**RNA-binding protein 38 (Rbm38) in Mus musculus**

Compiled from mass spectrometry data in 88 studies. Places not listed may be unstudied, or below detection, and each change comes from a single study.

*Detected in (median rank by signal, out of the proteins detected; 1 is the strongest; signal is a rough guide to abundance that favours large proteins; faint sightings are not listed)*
- C2C12 myotubes; rank 980 of 5300 (2 studies, 490 to 1500)
- right ventricle; rank 1100 of 4900 (1 study)
- femur; rank 1300 of 6200 (1 study)
- pelvis; rank 1300 of 6100 (1 study)
- left ventricle; rank 1300 of 5100 (2 studies, 1100 to 1600)
- forearm bone; rank 1500 of 6400 (1 study)
- gastrocnemius muscle; rank 1300 of 4300 (2 studies, 880 to 1800)
- heart; rank 1500 of 4600 (9 studies, middle half 1300 to 1700)
- bone marrow; rank 2000 of 7600 (2 studies, 1500 to 2500)
- lens; rank 1300 of 3200 (1 study)
- reticulocytes; rank 1100 of 2000 (1 study)
- soleus muscle; rank 1700 of 4700 (2 studies, 1600 to 1800)
- heart left ventricle; rank 1800 of 4600 (2 studies, 1400 to 2100)
- spleen; rank 2300 of 7800 (8 studies, middle half 1700 to 2900)
- CD8+ T cells; rank 2200 of 6700 (7 studies, 1200 to 3600)
- oocytes; rank 1200 of 2000 (3 studies, 550 to 1800)
- BV-2 cells; rank 2300 of 6100 (2 studies, 1800 to 2700)
- MII oocytes; rank 2100 of 5200 (2 studies, 1500 to 2700)
- pluripotent stem cells; rank 2500 of 7000 (1 study)
- CGR8 cells; rank 2400 of 6000 (1 study)
- activated B cells; rank 2900 of 7800 (2 studies, 2600 to 3100)
- T cells; rank 2800 of 7400 (1 study)
- naive CD4+ T cells; rank 1900 of 3100 (1 study)
- CD4+ T cells; rank 3100 of 7500 (2 studies, 2900 to 3200)
- spermatogonia; rank 3100 of 7300 (1 study)
- muscle; rank 2100 of 3500 (1 study)
- embryonic stem cells; rank 2500 of 4900 (8 studies, middle half 2100 to 3100)
- thymus; rank 3300 of 7900 (2 studies, 2700 to 3900)
- calvaria; rank 2600 of 4600 (1 study)
- spermatocytes; rank 3300 of 7000 (1 study)
- late 1-cell embryo; rank 3000 of 5200 (2 studies, 2900 to 3200)
- hepatoma cells; rank 3900 of 8600 (1 study)
- lineage-negative bone marrow cells; rank 2700 of 4000 (1 study)
- cytotoxic T cells; rank 3600 of 6700 (4 studies, 2700 to 3800)
- blastocyst; rank 3200 of 5200 (2 studies, 2800 to 3600)
- embryonic fibroblasts; rank 3800 of 7200 (2 studies, 2800 to 4800)
- small cell lung cancer cells; rank 3500 of 5700 (1 study)
- IMG microglial cells; rank 4300 of 7700 (2 studies, 3400 to 5200)
- Hepa 1-6 cells; rank 4400 of 7800 (1 study)
- head; rank 3800 of 5800 (1 study)
- glomerulus; rank 4000 of 6300 (1 study)
- mIMCD3 cells; rank 3700 of 5400 (1 study)
- ovary; rank 4600 of 7900 (1 study)
- somites; rank 4500 of 7500 (1 study)
- spinal cord stem cell cultures; rank 4600 of 7700 (1 study)
- testis; rank 5200 of 9600 (2 studies, 4700 to 5600)
- anterior presomitic mesoderm; rank 4900 of 7500 (1 study)
- large intestine; rank 4800 of 7300 (1 study)
- posterior presomitic mesoderm; rank 5000 of 7400 (1 study)

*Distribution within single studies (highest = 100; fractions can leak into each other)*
- MII oocytes 100, late 1-cell embryo 44, late 2-cell embryo 39, morula 27, down to 4-cell embryo 24
- heart 100, skeletal muscle 57, bone marrow 35, spleen 32, down to large intestine 7

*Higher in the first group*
- LPS and IL-4 (24 h) vs naive, in CD19+ B cells sorted from lymph nodes of adult C57BL/6 mice: 1.5-fold (n=3)
- anti-CD40 + IL-4 (40 h) vs naive, in B cells purified from lymph nodes of adult C57BL/6 mice: 1.7-fold (n=3)
- anti-IgM (40 h) vs naive, in B cells purified from lymph nodes of adult C57BL/6 mice: 2.3-fold (n=3)
- anti-IgM + anti-CD40 (40 h) vs naive, in B cells purified from lymph nodes of adult C57BL/6 mice: 2.1-fold (n=3)
- anti-IgM + anti-CD40 + IL-4 (40 h) vs naive, in B cells purified from lymph nodes of adult C57BL/6 mice: 1.8-fold (n=3)
- anti-IgM + IL-4 (40 h) vs naive, in B cells purified from lymph nodes of adult C57BL/6 mice: 2.2-fold (n=3)
- IL-4 vs untreated, in cultured primary mouse mast cells: 4.5-fold (n=4)
- IL-4 and IL-33 vs untreated, in cultured primary mouse mast cells: 2.3-fold (n=4)
- IgE, IL-4 and IL-33 vs untreated, in cultured primary mouse mast cells: 2.2-fold (n=4)
- low arginine vs normal arginine medium, both with DMSO, in mouse MBEC4 brain microvascular endothelial cells: 2-fold (n=3)
- low arginine vs normal arginine medium, both with GCN2iB, in mouse MBEC4 brain microvascular endothelial cells: 2.3-fold (n=3)
- osmotic stress (sucrose 450 mosm/L, 24 h) vs control medium, both mock transfected, in mouse embryonic fibroblast (MEF) cells: quantified only in mock osmotic (n=5)
- osmotic stress (sucrose 450 mosm/L, 24 h) vs control medium, both Bpgm knockdown, in mouse embryonic fibroblast (MEF) cells: quantified only in siBPGM osmotic (n=5)
- 24 h activation with anti-CD3/CD28 vs resting, young mice, in naive CD4+ T cells purified from spleens of mice: 1.7-fold (n=3)
- postnatal day 5 vs day 2, in oocytes isolated from mouse ovaries: 10-fold (n=6)
- postnatal day 15 vs day 10, in oocytes isolated from mouse ovaries: 2.8-fold (n=6)

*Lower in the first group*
- activated vs naive, in primary B cells from mouse lymph nodes: 1.6-fold (n=3)
- sorafenib vs DMSO, in C2C12 mouse myotubes: 4.4-fold (n=3)
- cycloheximide (9 h) vs untreated (9 h), in cultured early preimplantation embryos of mice: 2.5-fold (n=2)
- untreated culture for 12 h vs 0 h, in cultured early preimplantation embryos of mice: 3.4-fold (n=2)
- Elp3 knockout vs control, both with 50 nM rapamycin, in mouse EPP2 pancreatic cancer cells with doxycycline-induced Cas9: 1.6-fold (n=5)
- 50 nM rapamycin (40 h) vs DMSO in Ctu1 knockout cells, in mouse EPP2 pancreatic cancer cells with doxycycline-induced Cas9: 1.6-fold (n=5)
- 50 nM rapamycin (40 h) vs DMSO in Elp3 knockout cells, in mouse EPP2 pancreatic cancer cells with doxycycline-induced Cas9: 1.8-fold (n=5)
- transfected Kdo2-lipid A (1 ng/mL, 24 h) vs untreated, in immortalized bone-marrow-derived macrophages from mice: 3.8-fold (n=3)
- Mycobacterium tuberculosis infection (MOI 5, 24 h) vs uninfected, in J774.2 mouse macrophage cells: 1.6-fold (n=3)
- late 1-cell embryo vs MII oocyte, in mouse oocytes and preimplantation embryos: 2.3-fold (n=3)
- Pkp2 conditional knockout vs control, in right ventricle of mice: 1.5-fold (n=5)
- round spermatids vs late diplotene spermatocytes, in sorted male germ cells from mouse testis: 4.2-fold (n=3)
- zygotene vs leptotene spermatocytes, in sorted male germ cells from mouse testis: 2.2-fold (n=3)
- 4 weeks vs 1 week of age, in spleen of C57BL/6J mice: 1.8-fold (n=10)
- 8 weeks vs 4 weeks of age, in spleen of C57BL/6J mice: 1.9-fold (n=10)

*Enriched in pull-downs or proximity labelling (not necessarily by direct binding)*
- APEX2-CDK3 proximity labeling vs control AAV, in biotin-phenol proximity-labeled streptavidin pull-downs from AAV-infected primary mouse cortical neurons: quantified only in APEX2-CDK3 (n=3)

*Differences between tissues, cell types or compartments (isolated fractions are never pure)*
- lung vs liver, ZT7, in Mus musculus nuclear extract: 5.8-fold higher (n=3)